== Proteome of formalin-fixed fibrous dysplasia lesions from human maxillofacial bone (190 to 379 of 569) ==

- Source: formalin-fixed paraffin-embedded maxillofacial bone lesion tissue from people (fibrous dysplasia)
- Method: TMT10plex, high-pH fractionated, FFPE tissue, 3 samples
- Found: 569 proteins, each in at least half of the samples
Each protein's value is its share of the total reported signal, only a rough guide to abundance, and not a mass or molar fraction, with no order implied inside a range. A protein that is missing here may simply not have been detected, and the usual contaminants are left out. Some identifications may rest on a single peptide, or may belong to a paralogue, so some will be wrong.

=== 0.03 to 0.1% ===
{"gene_name": "AARS1", "protein_name": "Alanine--tRNA ligase, cytoplasmic"}
{"gene_name": "ACAA2", "protein_name": "3-ketoacyl-CoA thiolase, mitochondrial"}
{"gene_name": "ACTN1", "protein_name": "Alpha-actinin-1"}
{"gene_name": "ADIRF", "protein_name": "Adipogenesis regulatory factor"}
{"gene_name": "AGT", "protein_name": "Angiotensinogen"}
{"gene_name": "AKR7A2", "protein_name": "Aflatoxin B1 aldehyde reductase member 2"}
{"gene_name": "ALDH1L2", "protein_name": "Mitochondrial 10-formyltetrahydrofolate dehydrogenase"}
{"gene_name": "ALDH2", "protein_name": "Aldehyde dehydrogenase, mitochondrial"}
{"gene_name": "AMBP", "protein_name": "Protein AMBP"}
{"gene_name": "ANK1", "protein_name": "Ankyrin-1"}
{"gene_name": "ANP32A", "protein_name": "Acidic leucine-rich nuclear phosphoprotein 32 family member A"}
{"gene_name": "APCS", "protein_name": "Serum amyloid P-component"}
{"gene_name": "APOC3", "protein_name": "Apolipoprotein C-III"}
{"gene_name": "APRT", "protein_name": "Adenine phosphoribosyltransferase"}
{"gene_name": "ARF4", "protein_name": "ADP-ribosylation factor 4"}
{"gene_name": "ARPC1B", "protein_name": "Actin-related protein 2/3 complex subunit 1B"}
{"gene_name": "B2M", "protein_name": "Beta-2-microglobulin"}
{"gene_name": "BAG2", "protein_name": "BAG family molecular chaperone regulator 2"}
{"gene_name": "BLVRB", "protein_name": "Flavin reductase (NADPH)"}
{"gene_name": "C9", "protein_name": "Complement component C9"}
{"gene_name": "CA1", "protein_name": "Carbonic anhydrase 1"}
{"gene_name": "CA2", "protein_name": "Carbonic anhydrase 2"}
{"gene_name": "CAPNS1", "protein_name": "Calpain small subunit 1"}
{"gene_name": "CARHSP1", "protein_name": "Calcium-regulated heat-stable protein 1"}
{"gene_name": "CAT", "protein_name": "Catalase"}
{"gene_name": "CCT5", "protein_name": "T-complex protein 1 subunit epsilon"}
{"gene_name": "CCT6A", "protein_name": "T-complex protein 1 subunit zeta"}
{"gene_name": "CCT8", "protein_name": "T-complex protein 1 subunit theta"}
{"gene_name": "CD44", "protein_name": "CD44 antigen"}
{"gene_name": "CDC42", "protein_name": "Cell division control protein 42 homolog"}
{"gene_name": "CDKN2C", "protein_name": "Cyclin-dependent kinase 4 inhibitor C"}
{"gene_name": "CFL1", "protein_name": "Cofilin-1"}
{"gene_name": "CIRBP", "protein_name": "Cold-inducible RNA-binding protein"}
{"gene_name": "CLEC3B", "protein_name": "Tetranectin"}
{"gene_name": "CNDP2", "protein_name": "Cytosolic non-specific dipeptidase"}
{"gene_name": "CNN2", "protein_name": "Calponin-2"}
{"gene_name": "CNN3", "protein_name": "Calponin-3"}
{"gene_name": "COL5A1", "protein_name": "Collagen alpha-1(V) chain"}
{"gene_name": "COX5A", "protein_name": "Cytochrome c oxidase subunit 5A, mitochondrial"}
{"gene_name": "CP", "protein_name": "Ceruloplasmin"}
{"gene_name": "CPA3", "protein_name": "Mast cell carboxypeptidase A"}
{"gene_name": "CRABP1", "protein_name": "Cellular retinoic acid-binding protein 1"}
{"gene_name": "CRYAB", "protein_name": "Alpha-crystallin B chain"}
{"gene_name": "CSRP2", "protein_name": "Cysteine and glycine-rich protein 2"}
{"gene_name": "CSTB", "protein_name": "Cystatin-B"}
{"gene_name": "CTSZ", "protein_name": "Cathepsin Z"}
{"gene_name": "CTTN", "protein_name": "Src substrate cortactin"}
{"gene_name": "CYB5A", "protein_name": "Cytochrome b5"}
{"gene_name": "CYB5R3", "protein_name": "NADH-cytochrome b5 reductase 3"}
{"gene_name": "DDOST", "protein_name": "Dolichyl-diphosphooligosaccharide--protein glycosyltransferase 48 kDa subunit"}
{"gene_name": "DMP1", "protein_name": "Dentin matrix acidic phosphoprotein 1"}
{"gene_name": "DPT", "protein_name": "Dermatopontin"}
{"gene_name": "EEF1B2", "protein_name": "Elongation factor 1-beta"}
{"gene_name": "EEF1G", "protein_name": "Elongation factor 1-gamma"}
{"gene_name": "EFHD2", "protein_name": "EF-hand domain-containing protein D2"}
{"gene_name": "EIF4H", "protein_name": "Eukaryotic translation initiation factor 4H"}
{"gene_name": "ELOB", "protein_name": "Elongin-B"}
{"gene_name": "ENAH", "protein_name": "Protein enabled homolog"}
{"gene_name": "EPHX1", "protein_name": "Epoxide hydrolase 1"}
{"gene_name": "F13A1", "protein_name": "Coagulation factor XIII A chain"}
{"gene_name": "FKBP10", "protein_name": "Peptidyl-prolyl cis-trans isomerase FKBP10"}
{"gene_name": "FKBP7", "protein_name": "Peptidyl-prolyl cis-trans isomerase FKBP7"}
{"gene_name": "FKBP9", "protein_name": "Peptidyl-prolyl cis-trans isomerase FKBP9"}
{"gene_name": "FMOD", "protein_name": "Fibromodulin"}
{"gene_name": "FSCN1", "protein_name": "Fascin"}
{"gene_name": "FTH1", "protein_name": "Ferritin heavy chain"}
{"gene_name": "GLO1", "protein_name": "Lactoylglutathione lyase"}
{"gene_name": "GPI", "protein_name": "Glucose-6-phosphate isomerase"}
{"gene_name": "HAPLN1", "protein_name": "Hyaluronan and proteoglycan link protein 1"}
{"gene_name": "HEXB", "protein_name": "Beta-hexosaminidase subunit beta"}
{"gene_name": "HNRNPA3", "protein_name": "Heterogeneous nuclear ribonucleoprotein A3"}
{"gene_name": "HNRNPH3", "protein_name": "Heterogeneous nuclear ribonucleoprotein H3"}
{"gene_name": "HNRNPM", "protein_name": "Heterogeneous nuclear ribonucleoprotein M"}
{"gene_name": "HNRNPUL2", "protein_name": "Heterogeneous nuclear ribonucleoprotein U-like protein 2"}
{"gene_name": "HP1BP3", "protein_name": "Heterochromatin protein 1-binding protein 3"}
{"gene_name": "HRG", "protein_name": "Histidine-rich glycoprotein"}
{"gene_name": "HSD17B10", "protein_name": "3-hydroxyacyl-CoA dehydrogenase type-2"}
{"gene_name": "HSP90AA1", "protein_name": "Heat shock protein HSP 90-alpha"}
{"gene_name": "HSPA9", "protein_name": "Stress-70 protein, mitochondrial"}
{"gene_name": "HSPD1", "protein_name": "60 kDa heat shock protein, mitochondrial"}
{"gene_name": "IDH2", "protein_name": "Isocitrate dehydrogenase [NADP], mitochondrial"}
{"gene_name": "ITIH2", "protein_name": "Inter-alpha-trypsin inhibitor heavy chain H2"}
{"gene_name": "KCTD12", "protein_name": "BTB/POZ domain-containing protein KCTD12"}
{"gene_name": "KHDRBS1", "protein_name": "KH domain-containing, RNA-binding, signal transduction-associated protein 1"}
{"gene_name": "LAMP1", "protein_name": "Lysosome-associated membrane glycoprotein 1"}
{"gene_name": "LCP1", "protein_name": "Plastin-2"}
{"gene_name": "LRG1", "protein_name": "Leucine-rich alpha-2-glycoprotein"}
{"gene_name": "MARCKS", "protein_name": "Myristoylated alanine-rich C-kinase substrate"}
{"gene_name": "MT-CO2", "protein_name": "Cytochrome c oxidase subunit 2"}
{"gene_name": "MYLK", "protein_name": "Myosin light chain kinase, smooth muscle"}
{"gene_name": "NAGK", "protein_name": "N-acetyl-D-glucosamine kinase"}
{"gene_name": "NONO", "protein_name": "Non-POU domain-containing octamer-binding protein"}
{"gene_name": "NPM1", "protein_name": "Nucleophosmin"}
{"gene_name": "ORM1", "protein_name": "Alpha-1-acid glycoprotein 1"}
{"gene_name": "PAFAH1B2", "protein_name": "Platelet-activating factor acetylhydrolase IB subunit alpha2"}
{"gene_name": "PDIA4", "protein_name": "Protein disulfide-isomerase A4"}
{"gene_name": "PGAM1", "protein_name": "Phosphoglycerate mutase 1"}
{"gene_name": "PGD", "protein_name": "6-phosphogluconate dehydrogenase, decarboxylating"}
{"gene_name": "PGLS", "protein_name": "6-phosphogluconolactonase"}
{"gene_name": "PGM1", "protein_name": "Phosphoglucomutase-1"}
{"gene_name": "PGRMC1", "protein_name": "Membrane-associated progesterone receptor component 1"}
{"gene_name": "PLG", "protein_name": "Plasminogen"}
{"gene_name": "PLIN3", "protein_name": "Perilipin-3"}
{"gene_name": "PPBP", "protein_name": "Platelet basic protein"}
{"gene_name": "PRDX3", "protein_name": "Thioredoxin-dependent peroxide reductase, mitochondrial"}
{"gene_name": "PRDX4", "protein_name": "Peroxiredoxin-4"}
{"gene_name": "PRKCSH", "protein_name": "Glucosidase 2 subunit beta"}
{"gene_name": "PSMA1", "protein_name": "Proteasome subunit alpha type-1"}
{"gene_name": "PSMA5", "protein_name": "Proteasome subunit alpha type-5"}
{"gene_name": "PSMA6", "protein_name": "Proteasome subunit alpha type-6"}
{"gene_name": "PSMB9", "protein_name": "Proteasome subunit beta type-9"}
{"gene_name": "PTMA", "protein_name": "Prothymosin alpha"}
{"gene_name": "RAB5C", "protein_name": "Ras-related protein Rab-5C"}
{"gene_name": "RAD23B", "protein_name": "UV excision repair protein RAD23 homolog B"}
{"gene_name": "RPL38", "protein_name": "Large ribosomal subunit protein eL38"}
{"gene_name": "RPL8", "protein_name": "Large ribosomal subunit protein uL2"}
{"gene_name": "RPLP1", "protein_name": "Large ribosomal subunit protein P1"}
{"gene_name": "RPLP2", "protein_name": "Large ribosomal subunit protein P2"}
{"gene_name": "RPS11", "protein_name": "Small ribosomal subunit protein uS17"}
{"gene_name": "RPS15A", "protein_name": "Small ribosomal subunit protein uS8"}
{"gene_name": "RPS16", "protein_name": "Small ribosomal subunit protein uS9"}
{"gene_name": "RPS19", "protein_name": "Small ribosomal subunit protein eS19"}
{"gene_name": "RPS20", "protein_name": "Small ribosomal subunit protein uS10"}
{"gene_name": "RPS21", "protein_name": "Small ribosomal subunit protein eS21"}
{"gene_name": "RPS23", "protein_name": "Small ribosomal subunit protein uS12"}
{"gene_name": "RPS25", "protein_name": "Small ribosomal subunit protein eS25"}
{"gene_name": "RPS3", "protein_name": "Small ribosomal subunit protein uS3"}
{"gene_name": "RPS7", "protein_name": "Small ribosomal subunit protein eS7"}
{"gene_name": "RSU1", "protein_name": "Ras suppressor protein 1"}
{"gene_name": "RTRAF", "protein_name": "RNA transcription, translation and transport factor protein"}
{"gene_name": "S100A13", "protein_name": "Protein S100-A13"}
{"gene_name": "S100A8", "protein_name": "Protein S100-A8"}
{"gene_name": "S100A9", "protein_name": "Protein S100-A9"}
{"gene_name": "SAR1A", "protein_name": "Small COPII coat GTPase SAR1A"}
{"gene_name": "SERPIND1", "protein_name": "Heparin cofactor 2"}
{"gene_name": "SERPINF2", "protein_name": "Alpha-2-antiplasmin"}
{"gene_name": "SFPQ", "protein_name": "Splicing factor, proline- and glutamine-rich"}
{"gene_name": "SPARC", "protein_name": "SPARC"}
{"gene_name": "SRP9", "protein_name": "Signal recognition particle 9 kDa protein"}
{"gene_name": "SYNCRIP", "protein_name": "Heterogeneous nuclear ribonucleoprotein Q"}
{"gene_name": "TFG", "protein_name": "Protein TFG"}
{"gene_name": "TKT", "protein_name": "Transketolase"}
{"gene_name": "TPP1", "protein_name": "Tripeptidyl-peptidase 1"}
{"gene_name": "TPSAB1", "protein_name": "Tryptase alpha/beta-1"}
{"gene_name": "TTR", "protein_name": "Transthyretin"}
{"gene_name": "TUBA4A", "protein_name": "Tubulin alpha-4A chain"}
{"gene_name": "UBE2N", "protein_name": "Ubiquitin-conjugating enzyme E2 N"}
{"gene_name": "USP5", "protein_name": "Ubiquitin carboxyl-terminal hydrolase 5"}
{"gene_name": "VCP", "protein_name": "Transitional endoplasmic reticulum ATPase"}
{"gene_name": "XRCC6", "protein_name": "X-ray repair cross-complementing protein 6"}
{"gene_name": "YWHAB", "protein_name": "14-3-3 protein beta/alpha"}

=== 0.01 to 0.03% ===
{"gene": "ACTR3", "protein": "Actin-related protein 3"}
{"gene": "AEBP1", "protein": "Adipocyte enhancer-binding protein 1"}
{"gene": "ALDH9A1", "protein": "4-trimethylaminobutyraldehyde dehydrogenase"}
{"gene": "APOC2", "protein": "Apolipoprotein C-II"}
{"gene": "APOH", "protein": "Beta-2-glycoprotein 1"}
{"gene": "ARHGDIA", "protein": "Rho GDP-dissociation inhibitor 1"}
{"gene": "AZGP1", "protein": "Zinc-alpha-2-glycoprotein"}
{"gene": "CANX", "protein": "Calnexin"}
{"gene": "CAP1", "protein": "Adenylyl cyclase-associated protein 1"}
{"gene": "CLTB", "protein": "Clathrin light chain B"}
{"gene": "CLTC", "protein": "Clathrin heavy chain 1"}
{"gene": "CPQ", "protein": "Carboxypeptidase Q"}
{"gene": "CTSB", "protein": "Cathepsin B"}
{"gene": "DDAH2", "protein": "Putative hydrolase DDAH2"}
{"gene": "DHX9", "protein": "ATP-dependent RNA helicase A"}
{"gene": "DPYSL3", "protein": "Dihydropyrimidinase-related protein 3"}
{"gene": "ECH1", "protein": "Delta(3,5)-Delta(2,4)-dienoyl-CoA isomerase, mitochondrial"}
{"gene": "ETFA", "protein": "Electron transfer flavoprotein subunit alpha, mitochondrial"}
{"gene": "GMFB", "protein": "Glia maturation factor beta"}
{"gene": "HNRNPL", "protein": "Heterogeneous nuclear ribonucleoprotein L"}
{"gene": "ILF2", "protein": "Interleukin enhancer-binding factor 2"}
{"gene": "ILF3", "protein": "Interleukin enhancer-binding factor 3"}
{"gene": "ITGA2B", "protein": "Integrin alpha-IIb"}
{"gene": "LAP3", "protein": "Cytosol aminopeptidase"}
{"gene": "MACROH2A1", "protein": "Core histone macro-H2A.1"}
{"gene": "NDUFV2", "protein": "NADH dehydrogenase [ubiquinone] flavoprotein 2, mitochondrial"}
{"gene": "PDLIM5", "protein": "PDZ and LIM domain protein 5"}
{"gene": "PFDN6", "protein": "Prefoldin subunit 6"}
{"gene": "PROS1", "protein": "Vitamin K-dependent protein S"}
{"gene": "PSMA2", "protein": "Proteasome subunit alpha type-2"}
{"gene": "PSMA4", "protein": "Proteasome subunit alpha type-4"}
{"gene": "RPL6", "protein": "Large ribosomal subunit protein eL6"}
{"gene": "RPL9", "protein": "Large ribosomal subunit protein uL6"}
{"gene": "SH3BGRL3", "protein": "SH3 domain-binding glutamic acid-rich-like protein 3"}
{"gene": "TIMM8A", "protein": "Mitochondrial import inner membrane translocase subunit Tim8 A"}
{"gene": "TYMP", "protein": "Thymidine phosphorylase"}
{"gene": "UQCRH", "protein": "Cytochrome b-c1 complex subunit 6, mitochondrial"}
{"gene": "XRCC5", "protein": "X-ray repair cross-complementing protein 5"}
{"gene": "YWHAQ", "protein": "14-3-3 protein theta"}